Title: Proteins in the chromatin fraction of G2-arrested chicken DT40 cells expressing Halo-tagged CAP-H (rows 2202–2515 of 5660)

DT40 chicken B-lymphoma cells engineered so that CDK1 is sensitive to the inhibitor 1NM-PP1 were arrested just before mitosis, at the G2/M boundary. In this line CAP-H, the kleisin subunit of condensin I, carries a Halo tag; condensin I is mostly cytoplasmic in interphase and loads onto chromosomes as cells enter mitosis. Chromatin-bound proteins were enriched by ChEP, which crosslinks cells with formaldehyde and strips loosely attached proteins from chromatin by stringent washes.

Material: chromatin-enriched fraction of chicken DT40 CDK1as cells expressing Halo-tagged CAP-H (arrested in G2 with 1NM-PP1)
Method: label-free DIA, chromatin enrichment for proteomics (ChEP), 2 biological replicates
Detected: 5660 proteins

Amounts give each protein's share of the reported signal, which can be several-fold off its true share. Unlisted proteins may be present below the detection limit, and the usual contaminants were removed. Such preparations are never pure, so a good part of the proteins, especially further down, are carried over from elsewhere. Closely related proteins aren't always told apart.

FBXO3 F-box protein 3 [A0A8V1A7K2]  51 ppm
CPNE3 Copine 3 [A0A8V0YMC1]  51 ppm
GCC2 GRIP and coiled-coil domain containing 2 [A0A8V0YKB0]  51 ppm
POGZ Pogo transposable element derived with ZNF domain [A0A8V1AGU2]  51 ppm
PCIF1 Phosphorylated CTD interacting factor 1 [A0A8V0YWB0]  51 ppm
USO1 USO1 vesicle transport factor [A0A8V0XD01]  51 ppm
BRF1 B-related factor 1 [F1NQ85]  51 ppm
PREP Prolyl endopeptidase [A0A8V0YJW4]  51 ppm
PKN2 protein kinase C [E1BYS6]  51 ppm
LYSMD2 LysM and putative peptidoglycan-binding domain-containing protein 2 [E1C5Q2]  51 ppm
LSM10 LSM10, U7 small nuclear RNA associated [E1BY33]  51 ppm
ZBTB44 Zinc finger and BTB domain containing 44 [E1BQ46]  51 ppm
FAM78B Family with sequence similarity 78 member B [A0A8V0YKY9]  51 ppm
PRDM2 PR/SET domain 2 [A0A8V0Z9W2]  51 ppm
AIP AH receptor-interacting protein [Q7T048]  51 ppm
USP24 Ubiquitin specific peptidase 24 [A0A8V0ZQ83]  51 ppm
YWHAH Tyrosine 3-monooxygenase/tryptophan 5-monooxygenase activation protein eta [A0A8V1A685]  51 ppm
TYMS Thymidylate synthase [A0A8V0XB09]  51 ppm
NSRP1 Nuclear speckle splicing regulatory protein 1 [A0A8V1ANF7]  51 ppm
CUL2 Cullin 2 [A0A8V0XHD8]  51 ppm
BABAM2 BRISC and BRCA1-A complex member 2 [Q5ZML0]  51 ppm
EEA1 Early endosome antigen 1 [A0A8V0YKN1]  50 ppm
ERAL1 GTPase Era, mitochondrial [A0A8V1AMN7]  50 ppm
DSN1 DSN1 homolog, MIS12 kinetochore complex component [A0A8V0XMI3]  50 ppm
ACAA1 Acetyl-CoA acyltransferase 1 [A0A8V1AB84]  50 ppm
PALD1 Paladin [Q8JHZ8]  50 ppm
NFAT5 Nuclear factor of activated T-cells 5 [A0A8V0Y5J9]  50 ppm
PPP2R5E Protein phosphatase 2 regulatory subunit B'epsilon [F1NLM6]  50 ppm
C8orf59 Ribosomal biogenesis factor [A0A3Q2UIR7]  50 ppm
FAM103A1 Family with sequence similarity 103 member A1 [A0A8V0YX33]  50 ppm
FLAD1 FAD synthase [A0A8V1AB50]  50 ppm
CCDC77 Coiled-coil domain containing 77 [A0A8V0YGZ6]  50 ppm
IPO11 Importin 11 [A0A8V0YDA3]  50 ppm
COPZ1 COPI coat complex subunit zeta 1 [A0A8V0ZQ56]  50 ppm
PTPN6 Tyrosine-protein phosphatase non-receptor type [A0A3Q2UCN1]  50 ppm
DHX40 RNA helicase [A0A8V1AJ43]  50 ppm
EYA3 Eyes absent homolog [A0A8V0YAP9]  50 ppm
VPS36 Vacuolar protein-sorting-associated protein 36 [A0A8V0XGX8]  50 ppm
PSAT1 Phosphoserine aminotransferase [A0A8V0YSF7]  50 ppm
TARS threonine--tRNA ligase [A0A8V0YQC4]  50 ppm
RBSN Rabenosyn, RAB effector [A0A8V0ZMQ4]  50 ppm
MSI2 Musashi RNA binding protein 2 [A0A8V1AIS2]  50 ppm
KAT14 Lysine acetyltransferase 14 [A0A8V0ZEF4]  50 ppm
PTMA Uncharacterized protein [A0A1D5PPP9]  50 ppm
LOC107053919 C2H2-type domain-containing protein [A0A8V0YGZ0]  50 ppm
NFKBIB NFKB inhibitor beta [A0A8V0XWC2]  50 ppm
EPB41L2 Erythrocyte membrane protein band 4.1 like 2 [A0A8V0XPT4]  50 ppm
EVL Ena/VASP-like protein [A0A8V0Z381]  50 ppm
ISG20L2 Interferon stimulated exonuclease 20kDa-like 2 [A0A3Q2UDN4]  50 ppm
AARSD1 Alanyl-tRNA synthetase domain containing 1 [F1NC49]  50 ppm
ZBTB38 Zinc finger and BTB domain containing 38 [A0A8V0ZSI2]  50 ppm
XYLB Xylulose kinase [A0A8V1A9R9]  50 ppm
MRPL37 Large ribosomal subunit protein mL37 [Q5ZI69]  50 ppm
ATP5H ATP synthase subunit d, mitochondrial [E1C658]  50 ppm
INPP5B phosphoinositide 5-phosphatase [A0A8V0YD39]  50 ppm
GPSM1 G protein signaling modulator 1 [A0A8V1AHY6]  49 ppm
ZC3H8 Zinc finger CCCH-type containing 8 [A0A8V0Z4M0]  49 ppm
CYFIP2 Cytoplasmic FMR1-interacting protein [F1NE09]  49 ppm
PGM2L1 Phosphoglucomutase 2 like 1 [F1NAA5]  49 ppm
ZZZ3 Zinc finger ZZ-type containing 3 [F1NID3]  49 ppm
MRGBP MRG domain binding protein [F1NRH0]  49 ppm
IFRD1 Interferon related developmental regulator 1 [A0A8V0X7A4]  49 ppm
NEK9 non-specific serine/threonine protein kinase [A0A8V0XKG0]  49 ppm
CDK5 Cell division protein kinase 5 [A0A8V1A7M2]  49 ppm
NXT2 NTF2-related export protein 2 [Q5ZLH0]  49 ppm
CXorf23 BCLAF1 and THRAP3 family member 3 [F1NKX9]  49 ppm
DCK Deoxycytidine kinase [Q5ZMF3]  49 ppm
UBAP2L Ubiquitin associated protein 2 like [H9L3J8]  49 ppm
LANCL1 Glutathione S-transferase LANCL1 [A0A8V0Y5A9]  49 ppm
FBXO28 F-box protein 28 [A0A8V0Z3H2]  49 ppm
EEFSEC Eukaryotic elongation factor, selenocysteine-tRNA specific [A0A3Q3AKC4]  49 ppm
ATP6V1H V-type proton ATPase subunit H [A0A8V0XJL5]  49 ppm
UFC1 Ubiquitin-fold modifier-conjugating enzyme 1 [A0A8V1A4K1]  49 ppm
TTF1 Transcription termination factor 1 [R4GLV7]  49 ppm
ALMS1 ALMS motif domain-containing protein [A0A8V0ZBZ5]  49 ppm
USP1 Ubiquitin carboxyl-terminal hydrolase [F1NPR3]  49 ppm
LOC107054982 Zinc finger MIZ-type containing 2 [A0A8V0Z0L7]  49 ppm
CEP112 Centrosomal protein 112 [A0A8V1AIS9]  49 ppm
CHCHD3 Coiled-coil-helix-coiled-coil-helix domain containing 3 [A0A8V0XGC0]  49 ppm
WIPF1 WAS/WASL interacting protein family member 1 [A0A8V0ZWC2]  49 ppm
MSL3 MSL complex subunit 3 [A0A1D5PS75]  49 ppm
P08106 Heat shock 70 kDa protein  48 ppm
ARF3 ADP-ribosylation factor 3 [A0A8V0ZQU2]  48 ppm
TBL1XR1 Transducin beta like 1 X-linked receptor 1 [A0A8V0Z5V6]  48 ppm
A0A8V1A944 Translation elongation factor EFTs/EF1B dimerisation domain-containing protein  48 ppm
ARHGAP19 Rho GTPase activating protein 19 [A0A8V0Z8U5]  48 ppm
VPS26A VPS26, retromer complex component A [A0A8V0ZRW8]  48 ppm
PPP4R3B Serine/threonine-protein phosphatase 4 regulatory subunit 3-like central domain-containing protein [A0A8V0YZY9]  48 ppm
TAF1C TATA-box binding protein associated factor, RNA polymerase I subunit C [A0A8V0XY31]  48 ppm
BBX BBX high mobility group box domain containing [A0A8V0XN45]  48 ppm
LOC419333 FH2 domain-containing protein [A0A8V0YTC8]  48 ppm
rad9 Cell cycle checkpoint control protein RAD9A [Q76F79]  48 ppm
CLUH Clustered mitochondria protein homolog [A0A8V1AMV9]  48 ppm
PRDM15 PR/SET domain 15 [A0A8V0Y7A8]  48 ppm
PNISR PNN interacting serine and arginine rich protein [A0A8V0XJC7]  48 ppm
SLC25A6 ADP/ATP translocase [A0A8V0XDB3]  48 ppm
DUSP12 protein-tyrosine-phosphatase [F1N842]  48 ppm
AKR1E2 Aldo-keto reductase family 1 member B1 [A0A8V0YKB8]  48 ppm
AKAP17A A-kinase anchoring protein 17A [A0A8V0XBZ5]  48 ppm
TRAM Translocating chain-associated membrane protein [Q8AXQ0]  48 ppm
CBX4 Chromobox 4 [O93482]  48 ppm
NFX1 Nuclear transcription factor, X-box binding 1 [A0A8V0XXS0]  48 ppm
PTPA Serine/threonine-protein phosphatase 2A activator [A0A8V1ALG1]  48 ppm
PTPN12 protein-tyrosine-phosphatase [A0A8V0YAF3]  48 ppm
LOC121108659 Choline/carnitine acyltransferase domain-containing protein [A0A8V0X299]  48 ppm
PSMD9 Proteasome 26S subunit, non-ATPase 9 [A0A8V1A2Q7]  48 ppm
LOC107049478 Uncharacterized protein [A0A8V0ZZE0]  48 ppm
NUBP1 Nucleotide binding protein 1 [A0A8V0ZH90]  48 ppm
FAM207A Family with sequence similarity 207 member A [A0A8V0YQL3]  48 ppm
CASP2 Caspase-2 [Q98943]  48 ppm
C1D Nuclear nucleic acid-binding protein C1D [A0A8V0Z4G5]  48 ppm
PRPF18 Pre-mRNA-splicing factor 18 [A0A8V0XQ85]  48 ppm
RNF34 E3 ubiquitin-protein ligase RNF34 [A0A8V1A9M0]  48 ppm
SPTAN1 Spectrin alpha, non-erythrocytic 1 [A0A8V1AH25]  48 ppm
LIMK1 LIM domain kinase 1 [Q8QFP8]  48 ppm
LOC121107545 Prefoldin subunit 2 [A0A8V1AH30]  48 ppm
ADAT1 tRNA-specific adenosine deaminase 1 [A0A8V0Y190]  47 ppm
MORF4L2 Mortality factor 4 like 2 [A0A8V0ZJ53]  47 ppm
TBC1D31 TBC1 domain family member 31 [A0A8V0Y6U0]  47 ppm
MTMR14 Myotubularin related protein 14 [F1P4J6]  47 ppm
PCGF6 Polycomb group ring finger 6 [A0A8V0ZG86]  47 ppm
BRD8 Bromodomain containing 8 [A0A8V0Y8J7]  47 ppm
CARD11 Caspase recruitment domain family member 11 [A0A8V0Z051]  47 ppm
CRKL CRK like proto-oncogene, adaptor protein [A0A8V1A7Z0]  47 ppm
DGCR14 DiGeorge syndrome critical region 14 [A0A8V0ZV89]  47 ppm
BARD1 BRCA1 associated RING domain 1 [A0A8V0YD08]  47 ppm
RAB2A Ras-related protein Rab-2A [Q90965]  47 ppm
SMG7 Nonsense-mediated mRNA decay factor [A0A8V0Y557]  47 ppm
TTC33 Tetratricopeptide repeat domain 33 [F1NB44]  47 ppm
PCNT Pericentrin [A0A8V0YQC6]  47 ppm
EIF5B Eukaryotic translation initiation factor 5B [A0A8V0YTY9]  47 ppm
ASXL1 ASXL transcriptional regulator 1 [A0A8V0YK20]  47 ppm
TXNDC5 protein disulfide-isomerase [A0A8V0Y726]  47 ppm
ITPRIP Inositol 1,4,5-trisphosphate receptor-interacting protein [A0A8V0ZI81]  47 ppm
A0A8V0ZNW6 AT-rich interactive domain-containing protein 3  47 ppm
AEN Exonuclease domain-containing protein [A0A8V0YMC8]  46 ppm
DBNL Drebrin like [A0A8V0Z2V6]  46 ppm
SRPRB Signal recognition particle receptor subunit beta [A0A8V0ZZE1]  46 ppm
HPCAL1 Hippocalcin-like protein 1 [P42324]  46 ppm
INTS12 Integrator complex subunit 12 [A0A8V0XXG2]  46 ppm
PIAS1 Protein inhibitor of activated STAT 1 [A0A8V0YZY2]  46 ppm
HDAC10 Histone deacetylase 10 [A0A8V0XBW3]  46 ppm
UHRF1BP1 UHRF1 binding protein 1 [A0A8V1A5B7]  46 ppm
FYTTD1 UAP56-interacting factor [A0A8V0YRY4]  46 ppm
VCPIP1 ubiquitinyl hydrolase 1 [A0A8V0X7P8]  46 ppm
YKT6 YKT6 v-SNARE homolog (S. cerevisiae) [A0A1D5PH43]  46 ppm
DYNC1I2 Dynein cytoplasmic 1 intermediate chain 2 [A0A8V0ZRT5]  46 ppm
FDFT1 Squalene synthase [A0A8V0Y4C3]  46 ppm
EHD3 EH domain containing 3 [F1NGM0]  46 ppm
DNAJC2 DnaJ homolog subfamily C member 2 [A0A8V0Y6K2]  46 ppm
ADD3 Adducin 3 (gamma) [A0A8V0ZCD1]  46 ppm
CLK4 dual-specificity kinase [E1C4D8]  46 ppm
RSBN1 Round spermatid basic protein 1 like [A0A8V1AAX6]  46 ppm
GIPC1 GIPC PDZ domain containing family member 1 [A0A8V0XKL1]  46 ppm
P12902 Non-histone chromosomal protein HMG-14A  46 ppm
SCYL3 SCY1 like pseudokinase 3 [A0A8V0YV48]  46 ppm
AADAT Aminoadipate aminotransferase [A0A8V0Y225]  46 ppm
MZB1 Marginal zone B and B1 cell specific protein [A0A8V0XSZ9]  46 ppm
CCS Superoxide dismutase [A0A8V0X5J4]  46 ppm
AFF4 AF4/FMR2 family member 4 [A0A8V0YL30]  46 ppm
LOC101751687 SHANK associated RH domain interactor [A0A8V0XY36]  46 ppm
BRAT1 BRCA1 associated ATM activator 1 [A0A8V0ZBQ7]  46 ppm
ANXA11 Annexin [A0A8V0Y3W6]  46 ppm
PSMF1 Proteasome inhibitor PI31 subunit [Q5ZJL3]  46 ppm
PPP4R1 Protein phosphatase 4 regulatory subunit 1 [A0A8V0XCW9]  45 ppm
CAMK2D Calcium/calmodulin-dependent protein kinase type II delta chain [Q5ZKI0]  45 ppm
VAPA Vesicle-associated membrane protein-associated protein A [A0A8V0X9V1]  45 ppm
ZNHIT3 Zinc finger HIT domain-containing protein 3 [A0A8V1AGE7]  45 ppm
EIF3K Eukaryotic translation initiation factor 3 subunit K [A0A8V0Y9V5]  45 ppm
STUB1 E3 ubiquitin-protein ligase CHIP [Q5ZHY5]  45 ppm
NSMCE4A Non-structural maintenance of chromosomes element 4 [A0A8V0X2D1]  45 ppm
IDH1 Isocitrate dehydrogenase [A0A8V0ZPK4]  45 ppm
CLINT1 Clathrin interactor 1 [A0A8V0YJN8]  45 ppm
ATF7 Cyclic AMP-dependent transcription factor ATF-7 [A0A1D5PF49]  45 ppm
LOC100859273 HECT-type E3 ubiquitin transferase [A0A8V0X7N6]  45 ppm
PWWP2B PWWP domain containing 2B [A0A8V0X5Z5]  45 ppm
SASH3 SAM and SH3 domain containing 3 [A0A8V0YIF3]  45 ppm
UBR1 E3 ubiquitin-protein ligase [A0A8V0ZM17]  45 ppm
SEC24A SEC24 homolog A, COPII coat complex component [E1BSA7]  45 ppm
PPP1R7 Protein phosphatase 1 regulatory subunit 7 [A0A8V0ZUQ4]  45 ppm
SLC7A6OS Probable RNA polymerase II nuclear localization protein SLC7A6OS [A0A8V0ZSX5]  45 ppm
VPS29 Vacuolar protein sorting-associated protein 29 [Q5ZIL2]  45 ppm
PSME4 Proteasome activator subunit 4 [A0A8V0Z0G8]  45 ppm
SKI Ski oncogene [P49140]  45 ppm
ARHGAP15 Rho GTPase-activating protein 15 [Q5ZMM3]  45 ppm
STOML2 Stomatin like 2 [A0A8V0YBI3]  45 ppm
MEAF6 Chromatin modification-related protein MEAF6 [Q5ZIX3]  45 ppm
SEC24D SEC24 homolog D, COPII coat complex component [A0A8V0XSA6]  45 ppm
LRRC47 Leucine rich repeat containing 47 [A0A8V0ZJ00]  45 ppm
ZNF362 Zinc finger protein 362 [A0A8V0Z2Z9]  45 ppm
RP9 Retinitis pigmentosa 9 protein [A0A8V0Z3H3]  45 ppm
PHRF1 PHD and ring finger domains 1 [A0A8V0ZSW0]  45 ppm
TMEM214 Transmembrane protein 214 [A0A8V0XVN2]  44 ppm
A0A8V0XCP8 SRCR domain-containing protein  44 ppm
PCMT1 Protein-L-isoaspartate(D-aspartate) O-methyltransferase [Q5F3N1]  44 ppm
ATP13A1 Endoplasmic reticulum transmembrane helix translocase [A0A8V0XGA8]  44 ppm
SQLE Squalene monooxygenase [A0A8V0XV04]  44 ppm
VGLL4 Vestigial like family member 4 [F1NEM0]  44 ppm
CDK9 Cyclin-dependent kinase 9 [Q5ZKN1]  44 ppm
LOC101749138 C2H2-type domain-containing protein [A0A8V1A2Z5]  44 ppm
MAX Protein max [P52162]  44 ppm
DHCR24 24-dehydrocholesterol reductase [A0A8V0ZY51]  44 ppm
IREB2 Iron-responsive element-binding protein 2 [Q5ZLQ4]  44 ppm
TUBGCP2 Gamma-tubulin complex component [A0A8V0ZR76]  44 ppm
NCOA3 Nuclear receptor coactivator [A0A8V0ZYK0]  44 ppm
ADAR Adenosine deaminase RNA specific [A0A8V1AB28]  44 ppm
DTYMK dTMP kinase [A0A8V1A2Y9]  44 ppm
ARPC2 Arp2/3 complex 34 kDa subunit [A0A8V0Z9S5]  44 ppm
SAP30 Sin3A associated protein 30 [A0A8V0XEU3]  44 ppm
RAB21 Ras-related protein Rab-21 [A0A8V0YGN8]  44 ppm
MASTL Serine/threonine-protein kinase greatwall [E1C2I2]  44 ppm
MAP4 Microtubule-associated protein [A0A8V1A3F3]  44 ppm
STT3A Dolichyl-diphosphooligosaccharide--protein glycosyltransferase subunit STT3A [Q5ZLA7]  44 ppm
PRMT9 Protein arginine methyltransferase 9 [A0A8V0XR61]  44 ppm
CBLL1 E3 ubiquitin-protein ligase Hakai [A0A8V0Y5C7]  44 ppm
DGCR6 Protein DGCR6 [O73770]  44 ppm
KIF18B Kinesin-like protein KIF18B [Q5ZLK6]  44 ppm
PRRC2B Proline rich coiled-coil 2B [A0A8V1AFE0]  44 ppm
BOD1 BOD1 protein [A0A8V0XX70]  44 ppm
IMPA2 Inositol-1-monophosphatase [A0A8V0X571]  43 ppm
P09644 Tubulin alpha-5 chain  43 ppm
ZC3H3 Zinc finger CCCH-type containing 3 [A0A8V0Y2C5]  43 ppm
EXOC4 Exocyst complex component Sec8 [A0A8V0XRT2]  43 ppm
ANAPC1 Anaphase promoting complex subunit 1 [A0A8V0ZB40]  43 ppm
QTRT2 Queuine tRNA-ribosyltransferase accessory subunit 2 [A0A8V0XXC1]  43 ppm
ARMC6 Armadillo repeat containing 6 [A0A8V1AHQ0]  43 ppm
FAM105A Family with sequence similarity 105 member A [A0A8V0X8L5]  43 ppm
RPN2 Dolichyl-diphosphooligosaccharide--protein glycosyltransferase subunit 2 [A0A8V0ZNL3]  43 ppm
COX5A Cytochrome c oxidase subunit 5A, mitochondrial [A0A8V0ZU95]  43 ppm
GMPR2 GMP reductase [A0A8V0Y9S7]  43 ppm
PBDC1 Polysaccharide biosynthesis domain-containing protein [A0A8V0ZDK8]  43 ppm
TOP3B DNA topoisomerase [A0A8V1A153]  43 ppm
DNAJB6 DnaJ homolog subfamily B member 6 [Q5F3Z5]  43 ppm
AP3M1 AP-3 complex subunit mu-1 [A0A8V0ZNE7]  43 ppm
CHCHD2 Coiled-coil-helix-coiled-coil-helix domain containing 2 [A0A8V1AJS4]  43 ppm
RARS Arginine--tRNA ligase, cytoplasmic [A0A8V0XY40]  43 ppm
MAP1LC3B Microtubule associated protein 1 light chain 3 beta [A0A8V0XRQ0]  43 ppm
RAD23B UV excision repair protein RAD23 [A0A8V0YHB6]  43 ppm
KYAT3 Kynurenine--oxoglutarate transaminase 3 [A0A8V0ZT89]  43 ppm
PTP4A2 Protein tyrosine phosphatase 4A2 [A0A1D5PVR6]  43 ppm
HERC4 HECT and RLD domain containing E3 ubiquitin protein ligase 4 [A0A8V0ZSA3]  43 ppm
NT5C3A Cytosolic 5'-nucleotidase 3A [Q5ZID6]  43 ppm
POR NADPH--cytochrome P450 reductase [A0A8V1AN06]  43 ppm
C12orf4 Chromosome 12 open reading frame 4 [A0A8V0ZQQ5]  43 ppm
MTPN Myotrophin [Q91955]  43 ppm
MBD4 Methyl-CpG binding domain 4, DNA glycosylase [F1P366]  43 ppm
CASP8AP2 Caspase 8 associated protein 2 [A0A8V0XIV3]  43 ppm
YOD1 Ubiquitin thioesterase OTU1 [Q5F3A6]  43 ppm
IGBP1 Immunoglobulin-binding protein 1 [A0A8V0YVE4]  43 ppm
C12orf45 Uncharacterized protein [A0A8V0YE88]  43 ppm
GBE1 1,4-alpha-glucan branching enzyme [A0A8V0XZG0]  43 ppm
SMS Spermine synthase [F1NBG8]  42 ppm
LANCL2 LanC like 2 [A0A8V0XMZ9]  42 ppm
CCDC97 Coiled-coil domain containing 97 [A0A8V0XTD2]  42 ppm
MOB4 MOB-like protein phocein [Q5F495]  42 ppm
TDP1 Tyrosyl-DNA phosphodiesterase 1 [A0A8V0YVD4]  42 ppm
ING2 Inhibitor of growth protein [A0A8V0XSL7]  42 ppm
TFCP2 Transcription factor CP2 [Q7T2U9]  42 ppm
LLGL1 LLGL scribble cell polarity complex component 1 [A0A8V0Z340]  42 ppm
POLR2F DNA-directed RNA polymerases I, II, and III subunit RPABC2 [A0A8V0Y989]  42 ppm
CCDC6 Coiled-coil domain containing 6 [A0A1D5NTR1]  42 ppm
GMNN Geminin DNA replication inhibitor [A0A8V0XR36]  42 ppm
ATN1 Atrophin 1 [A0A8V0ZWG3]  42 ppm
HOOK3 Hook microtubule tethering protein 3 [A0A8V0Y7B7]  42 ppm
CYB5A Cytochrome b5 [P00174]  42 ppm
LIN9 Lin-9 DREAM MuvB core complex component [A0A8V0Z1P6]  42 ppm
ARVCF Armadillo repeat deleted in velocardiofacial syndrome [A0A8V0ZTI6]  42 ppm
DHRS7 Dehydrogenase/reductase 7 [A0A8V0Z0D4]  42 ppm
ELF1 E74 like ETS transcription factor 1 [A0A8V0XCD1]  42 ppm
A0A8V0XUJ3 GCF C-terminal domain-containing protein  42 ppm
A0A8V0Y453 Uncharacterized protein  42 ppm
SUPT20H Transcription factor SPT20 homolog [Q5ZM71]  42 ppm
ARHGEF2 Rho/Rac guanine nucleotide exchange factor 2 [A0A8V1A3N6]  42 ppm
IQGAP3 IQ motif containing GTPase activating protein 1 [A0A8V0WZC4]  42 ppm
HCLS1 Hematopoietic cell-specific Lyn substrate 1 [A0A8V0XXK6]  42 ppm
TMEM165 GDT1 family protein [A0A8V0YS23]  42 ppm
DOT1L Histone-lysine N-methyltransferase, H3 lysine-79 specific [A0A8V1A616]  42 ppm
CENPV CENP-V/GFA domain-containing protein [A0A8V1AF07]  42 ppm
PDCD10 Programmed cell death protein 10 [Q5ZIV5]  42 ppm
RAD54L2 RAD54-like 2 (S. cerevisiae) [A0A8V1ABD1]  42 ppm
PYGL Alpha-1,4 glucan phosphorylase [A0A8V0ZAK2]  42 ppm
TAB2 TGF-beta activated kinase 1 (MAP3K7) binding protein 2 [A0A8V0XYF8]  42 ppm
CEP152 Centrosomal protein 152 [A0A8V0ZMG6]  42 ppm
PMM1 Phosphomannomutase [A0A1D5PQW2]  42 ppm
MED22 Mediator of RNA polymerase II transcription subunit 22 [Q800L3]  42 ppm
USP47 Ubiquitin carboxyl-terminal hydrolase 47 [E1C1R4]  42 ppm
CHMP1B Charged multivesicular body protein 1b [Q5ZKX1]  41 ppm
GOT1 Aspartate aminotransferase, cytoplasmic [P00504]  41 ppm
CASK Calcium/calmodulin dependent serine protein kinase [A0A1D5PB73]  41 ppm
NUDCD2 NudC domain containing 2 [A0A8V0Y779]  41 ppm
ZBTB2 Zinc finger and BTB domain containing 2 [Q5ZIY9]  41 ppm
LSP1P1 Lymphocyte-specific protein 1 pseudo 1 [A0A8V1A0S3]  41 ppm
LOC112531447 Uncharacterized protein [A0A8V0XAY8]  41 ppm
CEP76 Centrosomal protein of 76 kDa [A0A8V0X4J2]  41 ppm
NCOA7 Nuclear receptor coactivator 7 [A0A8V0XIM6]  41 ppm
CABIN1 Calcineurin binding protein 1 [A0A8V1ACV9]  41 ppm
ZNF652 Zinc finger protein 652 [E1BQL6]  41 ppm
PATL1 Protein PAT1 homolog 1 [A0A8V0ZKB8]  41 ppm
RIOK1 Serine/threonine-protein kinase RIO1 [A0A8V0YCY8]  41 ppm
PHF20 PHD finger protein 20 [A0A8V0ZTD9]  41 ppm
LCOR Ligand dependent nuclear receptor corepressor [A0A8V0ZG35]  41 ppm
ZNF740 Zinc finger protein 740 [A0A8V0ZT78]  41 ppm
MAFK Transcription factor MafK [Q90596]  41 ppm
BICRA BRD4 interacting chromatin remodeling complex associated protein [A0A8V0YEZ5]  41 ppm
INO80B INO80 complex subunit B-like conserved region domain-containing protein [A0A8V0XK92]  41 ppm
CENPS Centromere protein S [E1BSW7]  41 ppm
GNA13 G protein subunit alpha 13 [A0A1D5PQE8]  41 ppm
RANBP9 RAN binding protein 9 [A0A8V0Y811]  41 ppm
SMAD5 Mothers against decapentaplegic homolog 5 [Q56I99]  41 ppm
ATP6V1A V-type proton ATPase catalytic subunit A [Q90647]  41 ppm
FN1 Fibronectin [P11722]  41 ppm
ACO1 Cytoplasmic aconitate hydratase [Q90875]  41 ppm
COG1 Conserved oligomeric Golgi complex subunit 1 [A0A8V1ANV8]  41 ppm
A0A8V0X4X9 General transcription factor IIH subunit 4  41 ppm